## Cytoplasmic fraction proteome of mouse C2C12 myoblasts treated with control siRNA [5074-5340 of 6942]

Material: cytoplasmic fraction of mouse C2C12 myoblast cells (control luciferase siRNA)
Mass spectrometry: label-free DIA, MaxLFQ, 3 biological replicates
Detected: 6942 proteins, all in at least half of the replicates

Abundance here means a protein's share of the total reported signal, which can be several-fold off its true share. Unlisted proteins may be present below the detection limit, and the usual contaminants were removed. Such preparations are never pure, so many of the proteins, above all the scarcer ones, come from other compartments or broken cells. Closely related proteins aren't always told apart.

Gene name,Protein name,Abundance (ppm),Found in,Known location
Skt,Sickle tail protein,15,3/3,cytoplasm and cytoskeleton
Polr3c,DNA-directed RNA polymerase III subunit RPC3,15,3/3,nucleus
Arrb2,Beta-arrestin-2,15,3/3,cytoplasm and nucleus
Akap11,A kinase (PRKA) anchor protein 11,15,3/3,
Slc37a2,Glucose-6-phosphate exchanger SLC37A2,15,3/3,endoplasmic reticulum
Ift70a1,Intraflagellar transport protein 70A1,15,3/3,cell projection and cilium
Exd2,Exonuclease 3'-5' domain-containing protein 2,15,3/3,mitochondrion and nucleus
Exosc2,Exosome complex component RRP4,15,3/3,cytoplasm and nucleus
Mcl1,Induced myeloid leukemia cell differentiation protein Mcl-1 homolog,15,3/3,membrane and cytoplasm
Slc30a9,"Proton-coupled zinc antiporter SLC30A9, mitochondrial",15,3/3,mitochondrion and nucleus
Cd200,OX-2 membrane glycoprotein,15,3/3,cell membrane
Tmem168,Transmembrane protein 168,15,3/3,nucleus
Calcoco1,Calcium-binding and coiled-coil domain-containing protein 1,15,3/3,cytoplasm and nucleus
Hpse,Heparanase,15,3/3,lysosome and secreted
Fbxo9,F-box only protein 9,15,3/3,cytoplasm
Ltbp2,Latent-transforming growth factor beta-binding protein 2,15,3/3,secreted and extracellular space
Apex2,DNA-(apurinic or apyrimidinic site) endonuclease 2,15,3/3,nucleus and cytoplasm
Erbb2,Receptor tyrosine-protein kinase erbB-2,15,3/3,cell membrane and cell projection
Nek1,Serine/threonine-protein kinase Nek1,15,3/3,nucleus and cytoplasm
Ap4e1,AP-4 complex subunit epsilon-1,15,3/3,Golgi
Smcr8,Guanine nucleotide exchange protein SMCR8,15,3/3,cytoplasm and nucleus
Nsmaf,Protein FAN,15,3/3,
Aagab,Alpha- and gamma-adaptin-binding protein p34,15,3/3,cytoplasm and cytosol
Cthrc1,Collagen triple helix repeat-containing protein 1,15,3/3,secreted and extracellular space
Myo1b,Unconventional myosin-Ib,15,3/3,
Ube3b,Ubiquitin-protein ligase E3B,15,3/3,postsynaptic density
Il1rap,Interleukin-1 receptor accessory protein,15,3/3,cell membrane and secreted
Ints8,Integrator complex subunit 8,15,3/3,nucleus and chromosome
Fanci,Fanconi anemia group I protein homolog,15,3/3,nucleus and cytoplasm
Mrpl33,Large ribosomal subunit protein bL33m,15,3/3,mitochondrion
Sdc2,Syndecan-2,15,3/3,membrane
Stk4,Serine/threonine-protein kinase 4,15,3/3,cytoplasm and nucleus
Cnnm3,Metal transporter CNNM3,15,3/3,cell membrane
Dhx38,RNA helicase,15,3/3,
Prpf18,Pre-mRNA-splicing factor 18,15,3/3,nucleus
Mafg,Transcription factor MafG,15,2/3,nucleus
Tspan4,Tetraspanin-4,15,2/3,membrane
Dync2i2,Cytoplasmic dynein 2 intermediate chain 2,15,3/3,cytoplasm and cytoskeleton
Atp5pf,"ATP synthase peripheral stalk subunit F6, mitochondrial",15,3/3,mitochondrion
Ntpcr,Cancer-related nucleoside-triphosphatase homolog,15,3/3,
Fgd1,"FYVE, RhoGEF and PH domain-containing protein 1",15,3/3,cytoplasm and cell projection
Eed,Polycomb protein EED,15,3/3,nucleus and chromosome
Paxbp1,PAX3- and PAX7-binding protein 1,15,3/3,nucleus
Rrp9,U3 small nucleolar RNA-interacting protein 2,15,3/3,nucleus and nucleolus
Bcl7c,B-cell CLL/lymphoma 7 protein family member C,15,3/3,
Abcb8,Mitochondrial potassium channel ATP-binding subunit,15,3/3,mitochondrion
Trdmt1,tRNA (cytosine(38)-C(5))-methyltransferase,15,3/3,cytoplasm
BC004004,cDNA sequence BC004004,15,3/3,
2200002D01Rik,RIKEN cDNA 2200002D01 gene,15,3/3,
Rnf2,E3 ubiquitin-protein ligase RING2,15,3/3,nucleus and cytoplasm
Gga3,ADP-ribosylation factor-binding protein GGA3,15,3/3,Golgi and endosome membrane
Btd,Biotinidase,15,3/3,secreted and extracellular space
Plekhm1,Pleckstrin homology domain-containing family M member 1,15,3/3,autolysosome membrane and endosome membrane
Ubqln4,Ubiquilin-4,15,3/3,nucleus and cytoplasm
Usf1,Upstream stimulatory factor 1,15,3/3,nucleus
Med15,Mediator of RNA polymerase II transcription subunit 15,15,3/3,cytoplasm and nucleus
Tmem47,Transmembrane protein 47,15,3/3,membrane and cell junction
Ltbp3,Latent-transforming growth factor beta-binding protein 3,15,3/3,secreted and extracellular space
Zbed6,Zinc finger BED domain-containing protein 6,15,3/3,nucleus and nucleolus
Gen1,Flap endonuclease GEN homolog 1,15,3/3,nucleus
Mttp,Microsomal triglyceride transfer protein large subunit,15,3/3,endoplasmic reticulum and Golgi
Ambra1,Activating molecule in BECN1-regulated autophagy protein 1,15,3/3,endoplasmic reticulum and cytoplasm
Smarcd3,SWI/SNF-related matrix-associated actin-dependent regulator of chromatin subfamily D member 3,15,3/3,nucleus
Bola1,BolA-like protein 1,15,3/3,mitochondrion
Nme4,"Nucleoside diphosphate kinase, mitochondrial",15,3/3,mitochondrion
Fbln2,Fibulin-2,15,3/3,secreted and extracellular space
Crtc3,CREB-regulated transcription coactivator 3,15,2/3,nucleus and cytoplasm
Tspan14,Tetraspanin-14,15,3/3,cell membrane
Trmt11,tRNA (guanine(10)-N(2))-methyltransferase TRMT11,15,3/3,cytoplasm
Cdk16,Cyclin-dependent kinase 16,15,3/3,cytoplasm and cytoplasmic vesicle
A430005L14Rik,RIKEN cDNA A430005L14 gene,15,3/3,
Ndufv3,"NADH dehydrogenase [ubiquinone] flavoprotein 3, mitochondrial",15,3/3,
Ndufaf6,"NADH dehydrogenase (ubiquinone) complex I, assembly factor 6",15,3/3,mitochondrion
Slirp,"SRA stem-loop-interacting RNA-binding protein, mitochondrial",15,3/3,mitochondrion and nucleus
Stx6,Syntaxin-6,15,3/3,Golgi and recycling endosome membrane
Ncoa7,Nuclear receptor coactivator 7,15,3/3,nucleus
Mgat4b,"Alpha-1,3-mannosyl-glycoprotein 4-beta-N-acetylglucosaminyltransferase B",15,3/3,Golgi
Ank3,Ankyrin-3,15,3/3,cytoplasm and cytoskeleton
Acot1,Acyl-coenzyme A thioesterase 1,15,3/3,cytoplasm and cytosol
Naa38,"N-alpha-acetyltransferase 38, NatC auxiliary subunit",15,3/3,cytoplasm and nucleus
Dhx34,Probable ATP-dependent RNA helicase DHX34,15,2/3,
Armh3,Armadillo-like helical domain-containing protein 3,15,3/3,Golgi and cytoplasm
Ogfod3,2-oxoglutarate and iron-dependent oxygenase domain-containing protein 3,15,3/3,membrane
Serpinb6b,NK13,15,3/3,
Zc3hav1,Zinc finger CCCH-type antiviral protein 1,15,3/3,
Asap3,"Arf-GAP with SH3 domain, ANK repeat and PH domain-containing protein 3",15,3/3,cytoplasm
Haus2,HAUS augmin-like complex subunit 2,15,3/3,cytoplasm and cytoskeleton
Dalrd3,DALR anticodon-binding domain-containing protein 3,15,3/3,
Phldb3,"Pleckstrin homology-like domain, family B, member 3",14,3/3,
Camkk2,Calcium/calmodulin-dependent protein kinase kinase 2,14,3/3,nucleus and cytoplasm
Dhx32,Putative pre-mRNA-splicing factor ATP-dependent RNA helicase DHX32,14,3/3,nucleus and mitochondrion
Cercam,Inactive glycosyltransferase 25 family member 3,14,3/3,endoplasmic reticulum
Ap4m1,AP-4 complex subunit mu-1,14,3/3,Golgi and early endosome
Adck5,Uncharacterized aarF domain-containing protein kinase 5,14,3/3,membrane
Dync1i1,Cytoplasmic dynein 1 intermediate chain 1,14,3/3,cytoplasm and chromosome
Stxbp5,Syntaxin-binding protein 5,14,3/3,cytoplasm and cell membrane
Klf3,Krueppel-like factor 3,14,3/3,nucleus
Card6,"Caspase recruitment domain family, member 6",14,3/3,
Cpsf4,Cleavage and polyadenylation specificity factor subunit 4,14,2/3,nucleus
Nagpa,N-acetylglucosamine-1-phosphodiester alpha-N-acetylglucosaminidase,14,3/3,Golgi
Rab7b,Ras-related protein Rab-7b,14,3/3,late endosome and lysosome
Camsap3,Calmodulin-regulated spectrin-associated protein 3,14,3/3,cytoplasm and cytoskeleton
Naa16,"N-alpha-acetyltransferase 16, NatA auxiliary subunit",14,3/3,
Pithd1,PITH domain-containing protein 1,14,3/3,cytoplasm
Aebp2,Zinc finger protein AEBP2,14,3/3,nucleus
Mtmr14,"Phosphatidylinositol-3,5-bisphosphate 3-phosphatase MTMR14",14,3/3,cytoplasm
Trim26,Tripartite motif-containing protein 26,14,3/3,cytoplasm and nucleus
Vcpkmt,Protein N-lysine methyltransferase METTL21D,14,3/3,cytoplasm
Snx30,Sorting nexin-30,14,3/3,early endosome membrane
Arpc1a,Actin-related protein 2/3 complex subunit 1A,14,3/3,cytoplasm and cytoskeleton
Zc3h14,Zinc finger CCCH domain-containing protein 14,14,3/3,nucleus
Gpalpp1,GPALPP motifs-containing protein 1,14,3/3,
Usp33,Ubiquitin carboxyl-terminal hydrolase 33,14,3/3,cytoplasm and perinuclear region
Relb,Transcription factor RelB,14,3/3,nucleus and cytoplasm
Hus1,Checkpoint protein HUS1,14,3/3,nucleus and cytoplasm
Epn1,Epsin-1,14,3/3,cytoplasm and cell membrane
Mtm1,Myotubularin,14,3/3,cytoplasm and cell membrane
Mb21d2,Nucleotidyltransferase MB21D2,14,3/3,
Gmeb1,Glucocorticoid modulatory element-binding protein 1,14,3/3,nucleus and cytoplasm
Antxr1,Anthrax toxin receptor 1,14,3/3,cell membrane and cell projection
Peak1,Inactive tyrosine-protein kinase PEAK1,14,3/3,cytoplasm and cytoskeleton
Klhl22,Kelch-like protein 22,14,3/3,cytoplasm and cytosol
Eef2kmt,Protein-lysine N-methyltransferase EEF2KMT,14,3/3,cytoplasm
Rcor1,REST corepressor 1,14,3/3,nucleus
Mki67,Proliferation marker protein Ki-67,14,3/3,chromosome and nucleus
Unc119,Protein unc-119 homolog A,14,3/3,cytoplasm and cytoskeleton
Tti1,TELO2-interacting protein 1 homolog,14,3/3,cytoplasm
Dennd6a,Protein DENND6A,14,3/3,recycling endosome and cytoplasm
Zfyve26,Zinc finger FYVE domain-containing protein 26,14,3/3,cytoplasm and cytoskeleton
Sf3b6,Splicing factor 3B subunit 6,14,3/3,nucleus
Nrp1,Neuropilin-1,14,3/3,mitochondrion and cell membrane
Ccdc59,Thyroid transcription factor 1-associated protein 26,14,3/3,nucleus
Lyst,Lysosomal-trafficking regulator,14,3/3,cytoplasm
Tbc1d2b,TBC1 domain family member 2B,14,3/3,early endosome
Pstk,L-seryl-tRNA(Sec) kinase,14,3/3,
Mdn1,Midasin,14,3/3,
Ccnd3,G1/S-specific cyclin-D3,14,3/3,nucleus and cytoplasm
Chn2,Beta-chimaerin,14,3/3,membrane
Spty2d1,Protein SPT2 homolog,14,3/3,nucleus and nucleolus
Wipf2,WAS/WASL-interacting protein family member 2,14,3/3,cytoplasm and cytoskeleton
Mast4,Microtubule-associated serine/threonine-protein kinase 4,14,3/3,cytoplasm
Smarca4,SWI/SNF-related matrix-associated actin-dependent regulator of chromatin subfamily A member 4,14,3/3,nucleus
Gtf3c2,General transcription factor 3C polypeptide 2,14,3/3,nucleus
Islr,Immunoglobulin superfamily containing leucine-rich repeat protein,14,3/3,secreted
Rpusd3,Mitochondrial mRNA pseudouridine synthase Rpusd3,14,3/3,mitochondrion
Ndufb8,"NADH dehydrogenase [ubiquinone] 1 beta subcomplex subunit 8, mitochondrial",14,3/3,mitochondrion
Eeig2,EEIG family member 2,14,3/3,
Wdr18,WD repeat-containing protein 18,14,3/3,nucleus and nucleolus
Osbpl5,Oxysterol-binding protein-related protein 5,14,3/3,endoplasmic reticulum
Akap1,"A-kinase anchor protein 1, mitochondrial",14,3/3,mitochondrion and endoplasmic reticulum
Xpo6,Exportin-6,14,3/3,nucleus and cytoplasm
L1cam,Neural cell adhesion molecule L1,14,3/3,cell membrane and cell projection
Bpgm,Bisphosphoglycerate mutase,14,3/3,
Mef2d,Myocyte-specific enhancer factor 2D,14,3/3,nucleus
Tpcn1,Two pore calcium channel protein 1,14,3/3,lysosome and endosome membrane
Zc3hc1,Zinc finger C3HC-type protein 1,14,3/3,nucleus
Orc2,Origin recognition complex subunit 2,14,3/3,nucleus
Tra2b,Transformer-2 protein homolog beta,14,3/3,nucleus
Slc17a5,Sialin,14,3/3,basolateral cell membrane and cytoplasmic vesicle
Tnfaip8,Tumor necrosis factor alpha-induced protein 8,14,3/3,cytoplasm
Prkab2,5'-AMP-activated protein kinase subunit beta-2,14,3/3,
Lrrc8c,Volume-regulated anion channel subunit LRRC8C,14,3/3,cell membrane and endoplasmic reticulum
P4ha3,Prolyl 4-hydroxylase subunit alpha-3,14,3/3,endoplasmic reticulum
Ints11,Integrator complex subunit 11,14,3/3,nucleus and cytoplasm
Tcf7l2,Transcription factor 7-like 2,14,3/3,nucleus and pml body
Zwint,Outer kinetochore KNL1 complex subunit ZWINT,14,3/3,nucleus and chromosome
Fadd,FAS-associated death domain protein,14,3/3,cytoplasm
Rbm19,Probable RNA-binding protein 19,14,3/3,nucleus and nucleolus
Wdr75,WD repeat-containing protein 75,14,3/3,nucleus and nucleolus
Dtx2,Probable E3 ubiquitin-protein ligase DTX2,14,3/3,cytoplasm and nucleus
Mcc,Mutated in colorectal cancers,14,3/3,
Dab2ip,Disabled homolog 2-interacting protein,14,3/3,cytoplasm and cell membrane
Hps3,BLOC-2 complex member HPS3,14,3/3,cytoplasm and cytosol
Slc30a1,Proton-coupled zinc antiporter SLC30A1,14,3/3,cell membrane and basolateral cell membrane
St3gal4,"CMP-N-acetylneuraminate-beta-galactosamide-alpha-2,3-sialyltransferase 4",14,3/3,Golgi
Gtpbp10,GTP-binding protein 10,14,3/3,nucleus and nucleolus
Mtmr3,"Phosphatidylinositol-3,5-bisphosphate 3-phosphatase MTMR3",14,3/3,cytoplasm and cytosol
Gatad2b,Transcriptional repressor p66-beta,14,3/3,nucleus and chromosome
Cdkn2d,Cyclin-dependent kinase 4 inhibitor D,14,3/3,nucleus and cytoplasm
Chmp5,Charged multivesicular body protein 5,14,3/3,cytoplasm and cytosol
Casp12,Caspase-12,14,3/3,
Smyd3,Histone-lysine N-methyltransferase SMYD3,14,3/3,cytoplasm and nucleus
Id1,DNA-binding protein inhibitor ID-1,14,3/3,cytoplasm and nucleus
Ggnbp2,Gametogenetin-binding protein 2,14,3/3,cytoplasmic vesicle
R3hcc1l,Coiled-coil domain-containing protein R3HCC1L,14,3/3,
Kyat3,Kynurenine--oxoglutarate transaminase 3,14,3/3,
Itfg2,KICSTOR complex protein ITFG2,14,3/3,lysosome
Aff4,AF4/FMR2 family member 4,14,3/3,nucleus and chromosome
Miga2,Mitoguardin 2,14,3/3,mitochondrion
Pars2,"Probable proline--tRNA ligase, mitochondrial",14,3/3,mitochondrion
Naa40,N-alpha-acetyltransferase 40,14,3/3,cytoplasm and nucleus
Ciao2b,Cytosolic iron-sulfur assembly component 2B,14,3/3,nucleus and cytoplasm
Arnt,Aryl hydrocarbon receptor nuclear translocator,14,3/3,nucleus
Dnmbp,Dynamin-binding protein,14,3/3,cytoplasm and Golgi
Mars2,"Methionine--tRNA ligase, mitochondrial",14,3/3,mitochondrion
Ring1,E3 ubiquitin-protein ligase RING1,14,3/3,nucleus
Mical3,[F-actin]-monooxygenase MICAL3,14,3/3,cytoplasm and cell cortex
Noc4l,Nucleolar complex protein 4 homolog,14,3/3,nucleus and nucleolus
Odc1,Ornithine decarboxylase,14,3/3,
Dnajc16,DnaJ homolog subfamily C member 16,14,3/3,endoplasmic reticulum
Inpp4a,Inositol polyphosphate-4-phosphatase type I A,14,3/3,early endosome membrane and recycling endosome membrane
Lipt1,"Lipoyl amidotransferase LIPT1, mitochondrial",14,3/3,mitochondrion
Osbpl6,Oxysterol-binding protein-related protein 6,14,3/3,nucleus and cytoplasm
Styxl2,Serine/threonine/tyrosine-interacting-like protein 2,14,3/3,cytoplasm and myofibril
Golph3l,Golgi phosphoprotein 3-like,14,3/3,Golgi
Emg1,Ribosomal RNA small subunit methyltransferase NEP1,14,3/3,nucleus and nucleolus
Trit1,tRNA dimethylallyltransferase,14,3/3,mitochondrion and cytoplasm
Dennd5b,DENN domain-containing protein 5B,14,3/3,membrane
Rere,Arginine-glutamic acid dipeptide repeats protein,14,3/3,nucleus and pml body
Mms22l,Protein MMS22-like,13,3/3,nucleus and chromosome
Birc2,Baculoviral IAP repeat-containing protein 2,13,3/3,cytoplasm and nucleus
Tgfbr2,TGF-beta receptor type-2,13,3/3,cell membrane and membrane raft
Nefl,Neurofilament light polypeptide,13,3/3,cell projection and axon
Kifc5b,Kinesin-like protein,13,3/3,
Rhbdd1,Rhomboid-related protein 4,13,3/3,endoplasmic reticulum and mitochondrion
Nckap5l,Nck-associated protein 5-like,13,3/3,cytoplasm and cytoskeleton
Msh3,DNA mismatch repair protein Msh3,13,3/3,
Bhlhe41,Class E basic helix-loop-helix protein 41,13,3/3,nucleus
Tsc22d4,TSC22 domain family protein 4,13,3/3,nucleus and cytoplasm
Timmdc1,"Complex I assembly factor TIMMDC1, mitochondrial",13,3/3,mitochondrion
Bbx,HMG box transcription factor BBX,13,3/3,nucleus
Tdrkh,Tudor and KH domain-containing protein,13,3/3,cytoplasm and mitochondrion
Dhx40,Probable ATP-dependent RNA helicase DHX40,13,3/3,
Nrde2,Nuclear exosome regulator NRDE2,13,3/3,nucleus and nucleolus
Glyr1,Cytokine-like nuclear factor N-PAC,13,3/3,nucleus and chromosome
Wee1,Wee1-like protein kinase,13,3/3,nucleus
Galnt4,Polypeptide N-acetylgalactosaminyltransferase 4,13,3/3,Golgi
Ndfip1,NEDD4 family-interacting protein 1,13,3/3,endosome membrane and Golgi
Slc35a3,UDP-N-acetylglucosamine transporter,13,3/3,Golgi
Slu7,Pre-mRNA-splicing factor SLU7,13,3/3,nucleus and cytoplasm
Daglb,Diacylglycerol lipase-beta,13,3/3,cell membrane
Ddx52,Probable ATP-dependent RNA helicase DDX52,13,3/3,nucleus and nucleolus
Khdc4,KH homology domain-containing protein 4,13,3/3,nucleus and cytoplasm
Mtmr12,Myotubularin-related protein 12,13,3/3,cytoplasm and sarcoplasmic reticulum
Tssc4,U5 small nuclear ribonucleoprotein TSSC4,13,3/3,nucleus and cytoplasm
Rbm7,RNA-binding protein 7,13,3/3,nucleus and nucleoplasm
Chchd5,Coiled-coil-helix-coiled-coil-helix domain-containing protein 5,13,3/3,mitochondrion
Gkap1,G kinase-anchoring protein 1,13,3/3,Golgi
Sirt5,"NAD-dependent protein deacylase sirtuin-5, mitochondrial",13,3/3,mitochondrion and cytoplasm
Appbp2,Amyloid protein-binding protein 2,13,3/3,nucleus and cytoplasm
Myo19,Unconventional myosin-XIX,13,3/3,mitochondrion and cytoplasm
Skp2,S-phase kinase-associated protein 2,13,3/3,cytoplasm and nucleus
Ube2g2,Ubiquitin-conjugating enzyme E2 G2,13,3/3,endoplasmic reticulum and lipid droplet
Xirp1,Xin actin-binding repeat-containing protein 1,13,3/3,cell junction and adherens junction
Armc9,LisH domain-containing protein ARMC9,13,3/3,cytoplasm and cytoskeleton
Gab1,GRB2-associated-binding protein 1,13,3/3,
Dmac2l,"ATP synthase subunit s, mitochondrial",13,3/3,mitochondrion
Mettl6,tRNA N(3)-cytidine methyltransferase METTL6,13,3/3,cytoplasm and nucleus
Med18,Mediator of RNA polymerase II transcription subunit 18,13,3/3,nucleus
Tma16,Translation machinery-associated protein 16,13,3/3,nucleus
Szt2,KICSTOR complex protein SZT2,13,3/3,lysosome and peroxisome
Dync2li1,Cytoplasmic dynein 2 light intermediate chain 1,13,3/3,cytoplasm and cell projection
Srgap3,SLIT-ROBO Rho GTPase-activating protein 3,13,3/3,
Enpp1,Ectonucleotide pyrophosphatase/phosphodiesterase family member 1,13,3/3,cell membrane and basolateral cell membrane
Daam1,Disheveled-associated activator of morphogenesis 1,13,3/3,cytoplasm and cytoskeleton
Iap,IgE-binding protein,13,3/3,
Hltf,Helicase-like transcription factor,13,3/3,cytoplasm and nucleus
Foxred1,FAD-dependent oxidoreductase domain-containing protein 1,13,3/3,mitochondrion
Phaf1,Phagosome assembly factor 1,13,3/3,cytoplasm and preautophagosomal structure
Sin3a,Paired amphipathic helix protein Sin3a,13,3/3,nucleus and nucleolus
Abl2,Tyrosine-protein kinase ABL2,13,3/3,cytoplasm and cytoskeleton
Wdr43,WD repeat-containing protein 43,13,3/3,nucleus and nucleolus
Gpnmb,Transmembrane glycoprotein NMB,13,3/3,cell membrane and melanosome membrane
Ica1,Islet cell autoantigen 1,13,3/3,cytoplasm and cytosol
Ift172,Intraflagellar transport protein 172 homolog,13,3/3,cell projection and cilium
Zcchc8,Zinc finger CCHC domain-containing protein 8,13,3/3,nucleus and nucleoplasm
Asf1b,Histone chaperone ASF1B,13,3/3,nucleus and cytoplasm